glutathione transferase (MGAL_10B052408) in Mytilus galloprovincialis

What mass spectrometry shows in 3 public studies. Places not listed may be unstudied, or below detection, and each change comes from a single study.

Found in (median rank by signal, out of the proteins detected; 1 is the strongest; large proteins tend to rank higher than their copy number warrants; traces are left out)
• gill — rank 610 of 3600 (1 study)
• hemocytes — rank 570 of 1100 (1 study)
• oocytes — rank 1300 of 2700 (1 study)